Phosphoproteome of human OVCAR-8 ovarian cancer cells after 24 hours of brigatinib versus untreated (1 to 134 of 805)

Human OVCAR-8 ovarian carcinoma cells were treated with 2.5 µM brigatinib for 24 hours, and their phosphopeptides were compared with those of untreated cells. Brigatinib is an ALK inhibitor that at this concentration also blocks several other tyrosine kinases, including EGFR family receptors, IGF1R and FAK. After a day of exposure, phosphorylation reflects both direct kinase inhibition and secondary changes in protein expression and cell state.

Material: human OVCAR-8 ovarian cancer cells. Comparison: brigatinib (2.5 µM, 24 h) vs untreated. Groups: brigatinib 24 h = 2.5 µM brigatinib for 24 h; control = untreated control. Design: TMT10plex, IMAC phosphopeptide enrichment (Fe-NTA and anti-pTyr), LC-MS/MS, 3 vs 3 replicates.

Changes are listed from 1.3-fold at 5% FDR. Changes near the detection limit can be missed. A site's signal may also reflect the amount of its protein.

Of 22155 phosphorylation sites tested, 304 were higher and 501 lower in “brigatinib 24 h” than in “control”.

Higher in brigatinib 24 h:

| Gene | Site | Accession | Description | Factor | Same direction in | q |
| --- | --- | --- | --- | --- | --- | --- |
| ZC3H13 | S1025 | Q5T200 | Zinc finger CCCH domain-containing protein 13 | 7.8× | 3/3 | 0.01 |
| ZC3H13 | S1014 | Q5T200 | Zinc finger CCCH domain-containing protein 13 | 6.2× | 3/3 | 0.01 |
| ZC3H13 | S1017 | Q5T200 | Zinc finger CCCH domain-containing protein 13 | 5.4× | 3/3 | 0.01 |
| EPB41L3 | S97 and/or S99 | Q9Y2J2 | Band 4.1-like protein 3 | 4.9× | 3/3 | 0.02 |
| HSPA5 | T518 | P11021 | Endoplasmic reticulum chaperone BiP | 3.7× | 3/3 | 0.02 |
| TOP2A | T1470 | P11388 | DNA topoisomerase 2-alpha | 3.7× | 3/3 | 0.03 |
| SRSF4 | S265 | Q08170 | Serine/arginine-rich splicing factor 4 | 3.6× | 3/3 | 0.04 |
| TOP2A | S1476 | P11388 | DNA topoisomerase 2-alpha | 3.5× | 3/3 | 0.03 |
| PTK2B | Y580 | Q14289 | Protein-tyrosine kinase 2-beta | 3.3× | 3/3 | 0.02 |
| CLK4 | S151 | Q9HAZ1 | Dual specificity protein kinase CLK4 | 3.3× | 3/3 | 0.01 |
| PDCD4 | T93 | Q53EL6 | Programmed cell death protein 4 | 3.2× | 3/3 | 0.03 |
| CLK2 | S58 | P49760 | Dual specificity protein kinase CLK2 | 3.1× | 3/3 | 0.04 |
| TRA2A | S20 | Q13595 | Transformer-2 protein homolog alpha | 3× | 3/3 | 0.05 |
| PDCD4 | S94 | Q53EL6 | Programmed cell death protein 4 | 2.9× | 3/3 | 0.03 |
| CLK1 | S140 | P49759 | Dual specificity protein kinase CLK1 | 2.9× | 3/3 | 0.01 |
| PTK2 | T575 | Q05397 | Focal adhesion kinase 1 | 2.9× | 3/3 | 0.02 |
| AJUBA | S136 | Q96IF1 | LIM domain-containing protein ajuba | 2.6× | 3/3 | 0.01 |
| AJUBA | S137 | Q96IF1 | LIM domain-containing protein ajuba | 2.5× | 3/3 | 0.02 |
| AJUBA | S119 | Q96IF1 | LIM domain-containing protein ajuba | 2.5× | 3/3 | 0.04 |
| CHERP | S806 | Q8IWX8 | Calcium homeostasis endoplasmic reticulum protein | 2.4× | 3/3 | 0.03 |
| SHROOM3 | T434 and/or S443 | Q8TF72 | Protein Shroom3 | 2.4× | 3/3 | 0.01 |
| INPP5J | S886 | Q15735 | Phosphatidylinositol 4,5-bisphosphate 5-phosphatase A | 2.4× | 3/3 | 0.03 |
| ARMCX3 | S61 | Q9UH62 | Armadillo repeat-containing X-linked protein 3 | 2.4× | 3/3 | 0.04 |
| ERBB3 | Y1289 | P21860 | Receptor tyrosine-protein kinase erbB-3 | 2.4× | 3/3 | 0.04 |
| CCNL1 | S436 | Q9UK58 | Cyclin-L1 | 2.3× | 3/3 | 0.03 |
| LIMCH1 | T672 | Q9UPQ0 | LIM and calponin homology domains-containing protein 1 | 2.3× | 3/3 | 0.03 |
| BCAR1 | T326 | P56945 | Breast cancer anti-estrogen resistance protein 1 | 2.3× | 3/3 | 0.03 |
| CLK3 | S132 and/or S133 | P49761 | Dual specificity protein kinase CLK3 | 2.3× | 3/3 | 0.03 |
| CHD3 | S90 | Q12873 | Chromodomain-helicase-DNA-binding protein 3 | 2.3× | 3/3 | 0.04 |
| LARP6 | S409 | Q9BRS8 | La-related protein 6 | 2.3× | 3/3 | 0.03 |
| MAPRE2 | S209 | Q15555 | Microtubule-associated protein RP/EB family member 2 | 2.2× | 3/3 | 0.04 |
| LIMCH1 | S670 | Q9UPQ0 | LIM and calponin homology domains-containing protein 1 | 2.2× | 3/3 | 0.03 |
| C2CD5 | S662 | Q86YS7 | C2 domain-containing protein 5 | 2.2× | 3/3 | 0.03 |
| ZRANB2 | S280 | O95218 | Zinc finger Ran-binding domain-containing protein 2 | 2.2× | 3/3 | 0.04 |
| NKX2-8 | S79 | O15522 | Homeobox protein Nkx-2.8 | 2.2× | 3/3 | 0.03 |
| KIRREL1 | Y572 | Q96J84 | Kin of IRRE-like protein 1 | 2.2× | 3/3 | 0.03 |
| NRG1 | S383 | Q02297 | Pro-neuregulin-1, membrane-bound isoform | 2.2× | 3/3 | 0.03 |
| SLU7 | S513 and/or S515 | O95391 | Pre-mRNA-splicing factor SLU7 | 2.2× | 3/3 | 0.02 |
| PTK2 | Y861 | Q05397 | Focal adhesion kinase 1 | 2.2× | 3/3 | 0.02 |
| SRRM2 | S1419 | Q9UQ35 | Serine/arginine repetitive matrix protein 2 | 2.1× | 3/3 | 0.01 |
| RMI2 | S20 | Q96E14 | RecQ-mediated genome instability protein 2 | 2.1× | 3/3 | 0.02 |
| HIRIP3 | S359 and/or S363 and/or S370 | Q9BW71 | HIRA-interacting protein 3 | 2.1× | 3/3 | 0.04 |
| NASP | T425 | P49321 | Nuclear autoantigenic sperm protein | 2.1× | 3/3 | 0.04 |
| SRRM2 | S510 | Q9UQ35 | Serine/arginine repetitive matrix protein 2 | 2.1× | 3/3 | 0.02 |
| MAP1A | S2629 | P78559 | Microtubule-associated protein 1A | 2.1× | 3/3 | 0.03 |
| PRP4K | S437 | Q13523 | Serine/threonine-protein kinase PRP4 homolog | 2.1× | 3/3 | 0.05 |
| CLK3 | S76 and/or S78 | P49761 | Dual specificity protein kinase CLK3 | 2.1× | 3/3 | 0.02 |
| CLK4 | S136 | Q9HAZ1 | Dual specificity protein kinase CLK4 | 2.1× | 3/3 | 0.02 |
| SRRM2 | S1424 | Q9UQ35 | Serine/arginine repetitive matrix protein 2 | 2.1× | 3/3 | 0.01 |
| MAP1A | S1761 | P78559 | Microtubule-associated protein 1A | 2.1× | 3/3 | 0.04 |
| CLK1 | T138 and/or S153 | P49759 | Dual specificity protein kinase CLK1 | 2× | 3/3 | 0.02 |
| ROBO1 | Y1038 | Q9Y6N7 | Roundabout homolog 1 | 2× | 3/3 | 0.03 |
| ATRX | S677 | P46100 | Transcriptional regulator ATRX | 2× | 3/3 | 0.03 |
| PLEC | S4616 | Q15149 | Plectin | 2× | 3/3 | 0.04 |
| SLC20A1 | S267 | Q8WUM9 | Sodium-dependent phosphate transporter 1 | 2× | 3/3 | 0.04 |
| MAP1A | S1203 | P78559 | Microtubule-associated protein 1A | 2× | 3/3 | 0.03 |
| NASP | S421 | P49321 | Nuclear autoantigenic sperm protein | 1.9× | 3/3 | 0.05 |
| ADGRL2 | Y1406 | O95490 | Adhesion G protein-coupled receptor L2 | 1.9× | 3/3 | 0.04 |
| TBC1D15 | T677 | Q8TC07 | TBC1 domain family member 15 | 1.9× | 3/3 | 0.05 |
| INPP5J | S888 | Q15735 | Phosphatidylinositol 4,5-bisphosphate 5-phosphatase A | 1.9× | 3/3 | 0.02 |
| IFNGR1 | Y304 | P15260 | Interferon gamma receptor 1 | 1.9× | 3/3 | 0.03 |
| SRRM2 | S783 | Q9UQ35 | Serine/arginine repetitive matrix protein 2 | 1.9× | 3/3 | 0.04 |
| CALD1 | S789 | Q05682 | Caldesmon | 1.9× | 3/3 | 0.02 |
| CLK3 | S135 | P49761 | Dual specificity protein kinase CLK3 | 1.9× | 3/3 | 0.02 |
| PHACTR4 | S283 | Q8IZ21 | Phosphatase and actin regulator 4 | 1.9× | 3/3 | 0.02 |
| NMT2 | T64 and/or S72 | O60551 | Glycylpeptide N-tetradecanoyltransferase 2 | 1.9× | 3/3 | 0.05 |
| ZBTB38 | S244 | Q8NAP3 | Zinc finger and BTB domain-containing protein 38 | 1.9× | 3/3 | 0.02 |

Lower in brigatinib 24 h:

| Symbol | Residue | Protein id | Name | Factor | Same direction in | q |
| --- | --- | --- | --- | --- | --- | --- |
| MIS18BP1 | T653 | Q6P0N0 | Mis18-binding protein 1 | 24× | 3/3 | 0.01 |
| ARFGAP2 | S432 and/or S433 | Q8N6H7 | ADP-ribosylation factor GTPase-activating protein 2 | 22× | 2/2 | 0.03 |
| UBR4 | S1760 | Q5T4S7 | E3 ubiquitin-protein ligase UBR4 | 17× | 3/3 | 0.02 |
| ATXN1L | S615 | P0C7T5 | Ataxin-1-like | 11× | 3/3 | 0.001 |
| CAMK2G | S384 | Q13555 | Calcium/calmodulin-dependent protein kinase type II subunit gamma | 11× | 3/3 | 0.01 |
| PTPN12 | S449 | Q05209 | Tyrosine-protein phosphatase non-receptor type 12 | 10× | 3/3 | 0.03 |
| NOSIP | S107 | Q9Y314 | Nitric oxide synthase-interacting protein | 8.9× | 3/3 | 0.03 |
| UBR4 | S1763 | Q5T4S7 | E3 ubiquitin-protein ligase UBR4 | 8.8× | 3/3 | 0.02 |
| AKAP12 | S1587 | Q02952 | A-kinase anchor protein 12 | 7.7× | 3/3 | 0.03 |
| CAMK2G | S315 | Q13555 | Calcium/calmodulin-dependent protein kinase type II subunit gamma | 7.4× | 3/3 | 0.03 |
| GAB1 | S683 | Q13480 | GRB2-associated-binding protein 1 | 6.8× | 3/3 | 0.01 |
| ZMYM1 | S669 and/or S670 | Q5SVZ6 | Zinc finger MYM-type protein 1 | 6.6× | 3/3 | 0.02 |
| SGTA | S305 | O43765 | Small glutamine-rich tetratricopeptide repeat-containing protein alpha | 6.6× | 3/3 | 0.04 |
| UBR5 | S327 | O95071 | E3 ubiquitin-protein ligase UBR5 | 6.5× | 3/3 | 0.01 |
| UBR4 | T360 and/or T376 | Q5T4S7 | E3 ubiquitin-protein ligase UBR4 | 6.3× | 3/3 | 0.01 |
| GEMIN5 | S757 | Q8TEQ6 | Gem-associated protein 5 | 6.1× | 3/3 | 0.03 |
| SPECC1L | S171 | Q69YQ0 | Cytospin-A | 5.9× | 3/3 | 0.04 |
| EHBP1 | S649 | Q8NDI1 | EH domain-binding protein 1 | 5.5× | 3/3 | 0.01 |
| CAST | T73 | P20810 | Calpastatin | 5.4× | 3/3 | 0.04 |
| ADAM17 | T822 | P78536 | Disintegrin and metalloproteinase domain-containing protein 17 | 5.4× | 3/3 | 0.01 |
| MTSS2 | S456 | Q765P7 | Protein MTSS 2 | 5.3× | 3/3 | 0.03 |
| SH3BP2 | S427 | P78314 | SH3 domain-binding protein 2 | 5.2× | 3/3 | 0.01 |
| PROSER2 | S34 | Q86WR7 | Proline and serine-rich protein 2 | 5.1× | 3/3 | 0.01 |
| FOSL1 | S253 | P15407 | Fos-related antigen 1 | 5.1× | 3/3 | 0.04 |
| ERRFI1 | S369 | Q9UJM3 | ERBB receptor feedback inhibitor 1 | 5.1× | 3/3 | 0.04 |
| AP3D1 | S9 | O14617 | AP-3 complex subunit delta-1 | 5× | 3/3 | 0.02 |
| CKAP2L | S503 | Q8IYA6 | Cytoskeleton-associated protein 2-like | 5× | 3/3 | 0.02 |
| SH3PXD2B | S675 | A1X283 | SH3 and PX domain-containing protein 2B | 4.9× | 3/3 | 0.01 |
| EXOC4 | T33 | Q96A65 | Exocyst complex component 4 | 4.9× | 3/3 | 0.03 |
| REPS1 | S709 | Q96D71 | RalBP1-associated Eps domain-containing protein 1 | 4.8× | 3/3 | 0.02 |
| TJP1 | S1278 | Q07157 | Tight junction protein 1 | 4.8× | 3/3 | 0.04 |
| UBR4 | T1761 | Q5T4S7 | E3 ubiquitin-protein ligase UBR4 | 4.7× | 3/3 | 0.02 |
| PROSER2 | S43 | Q86WR7 | Proline and serine-rich protein 2 | 4.7× | 3/3 | 0.04 |
| ERVK-25 | S584 and/or S585 | P63136 | Endogenous retrovirus group K member 25 Pol protein | 4.6× | 3/3 | 0.02 |
| HEATR1 | S1190 | Q9H583 | HEAT repeat-containing protein 1 | 4.5× | 3/3 | 0.01 |
| KIF1B | S1645 | O60333 | Kinesin-like protein KIF1B | 4.4× | 3/3 | 0.01 |
| FOSL1 | S252 | P15407 | Fos-related antigen 1 | 4.3× | 3/3 | 0.03 |
| AFDN | S1238 | P55196 | Afadin | 4.2× | 3/3 | 0.03 |
| ABCF1 | S166 | Q8NE71 | ATP-binding cassette sub-family F member 1 | 4.2× | 3/3 | 0.01 |
| HS6ST1 | S280 | O60243 | Heparan-sulfate 6-O-sulfotransferase 1 | 4.2× | 3/3 | 0.03 |
| TNKS1BP1 | S221 | Q9C0C2 | 182 kDa tankyrase-1-binding protein | 4.2× | 3/3 | 0.02 |
| PALLD | S893 | Q8WX93 | Palladin | 4.1× | 3/3 | 0.01 |
| TBC1D4 | S595 and/or S600 | O60343 | TBC1 domain family member 4 | 4× | 3/3 | 0.04 |
| DSP | S2608 | P15924 | Desmoplakin | 4× | 3/3 | 0.04 |
| PTPN12 | T454 | Q05209 | Tyrosine-protein phosphatase non-receptor type 12 | 4× | 3/3 | 0.03 |
| PPP3CB | S478 | P16298 | Serine/threonine-protein phosphatase 2B catalytic subunit beta isoform | 4× | 3/3 | 0.02 |
| KNSTRN | S171 | Q9Y448 | Small kinetochore-associated protein | 3.9× | 3/3 | 0.02 |
| DSN1 | S68 | Q9H410 | Kinetochore-associated protein DSN1 homolog | 3.9× | 3/3 | 0.04 |
| DHCR7 | S14 | Q9UBM7 | 7-dehydrocholesterol reductase | 3.9× | 3/3 | 0.04 |
| CAMK2G | T382 | Q13555 | Calcium/calmodulin-dependent protein kinase type II subunit gamma | 3.9× | 3/3 | 0.03 |
| NCBP1 | S22 | Q09161 | Nuclear cap-binding protein subunit 1 | 3.8× | 3/3 | 0.03 |
| HMBOX1 | S152 | Q6NT76 | Homeobox-containing protein 1 | 3.8× | 3/3 | 0.01 |
| NCBP1 | T27 | Q09161 | Nuclear cap-binding protein subunit 1 | 3.7× | 3/3 | 0.04 |
| AHNAK | S135 | Q09666 | Neuroblast differentiation-associated protein AHNAK | 3.6× | 3/3 | 0.004 |
| CEP55 | S21 | Q53EZ4 | Centrosomal protein of 55 kDa | 3.6× | 3/3 | 0.02 |
| ETS1 | S288 | P14921 | Protein C-ets-1 | 3.6× | 3/3 | 0.02 |
| WFS1 | S32 | O76024 | Wolframin | 3.6× | 3/3 | 0.03 |
| RSF1 | S392 | Q96T23 | Remodeling and spacing factor 1 | 3.6× | 3/3 | 0.01 |
| PPP1R3E | S33 | Q9H7J1 | Protein phosphatase 1 regulatory subunit 3E | 3.5× | 3/3 | 0.02 |
| CAMK2D | T331 | Q13557 | Calcium/calmodulin-dependent protein kinase type II subunit delta | 3.5× | 3/3 | 0.04 |
| TPD52 | S176 | P55327 | Tumor protein D52 | 3.5× | 3/3 | 0.03 |
| LUZP1 | T938 | Q86V48 | Leucine zipper protein 1 | 3.5× | 3/3 | 0.01 |
| PXN | S260 | P49023 | Paxillin | 3.5× | 3/3 | 0.02 |
| PSMC4 | S355 | P43686 | 26S proteasome regulatory subunit 6B | 3.4× | 3/3 | 0.03 |
| ARAP3 | S1444 | Q8WWN8 | Arf-GAP with Rho-GAP domain, ANK repeat and PH domain-containing protein 3 | 3.3× | 3/3 | 0.04 |
| SVIL | S707 | O95425 | Supervillin | 3.3× | 3/3 | 0.02 |
| PEA15 | S116 | Q15121 | Astrocytic phosphoprotein PEA-15 | 3.3× | 3/3 | 0.02 |

Sites on the CLK splicing kinases (CLK1, CLK2, CLK4) and on their SR-protein substrates such as SRSF4 and TRA2A rise, as do ERBB3 tyrosines Y1289 and Y1328, consistent with feedback reactivation of receptor signalling. Falling sites include ERRFI1 S369, FOSL1 S253 and GAB1 S683, which belong to growth-factor-driven pathways. Site levels are not adjusted for shifts in protein abundance, which also change over 24 hours of treatment.